Title: Caenorhabditis elegans Prolyl carboxy peptidase like protein 5 (pcp-5)

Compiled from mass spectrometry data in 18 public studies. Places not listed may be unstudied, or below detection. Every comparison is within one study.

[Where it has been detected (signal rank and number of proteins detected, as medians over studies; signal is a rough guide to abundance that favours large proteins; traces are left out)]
• adult worm [no. 580 of 1900 (1 study)]
• young adult [no. 2200 of 5200 (2 studies, 1100 to 3200)]
• whole animal [no. 2500 of 5000 (3 studies, 2400 to 2600)]
• whole body [no. 2600 of 5200 (6 studies, 1700 to 3000)]
• L4 larva [no. 2900 of 6000 (1 study)]
• whole organism [no. 2300 of 3800 (5 studies, 1800 to 2900)]

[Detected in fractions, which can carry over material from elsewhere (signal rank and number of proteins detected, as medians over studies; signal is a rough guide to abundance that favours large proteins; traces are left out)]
• L4 larva, mitochondria [no. 1700 of 5900 (1 study)]

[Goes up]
• adult day 10 vs adult day 1, in single whole adult Caenorhabditis elegans worms: 5.6x (n=10)
• adult day 5 vs adult day 1, in single whole adult Caenorhabditis elegans worms: 3.5x (n=11)
• adult day 10 vs adult day 5, in single whole adult Caenorhabditis elegans worms: 1.5x (n=10)
• day 6 vs day 0, wild type, in insoluble protein aggregates from Caenorhabditis elegans: 6x (n=3)
• adult day 12 vs adult day 2, both control RNAi, in whole adult Caenorhabditis elegans worms fed E. coli HT115: 3.5x (n=5)

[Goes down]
• mobility class C vs mobility class A, in single whole aged Caenorhabditis elegans worms: 1.8x (n=10)
• mobility class C vs mobility class B, in single whole aged Caenorhabditis elegans worms: 1.6x (n=10)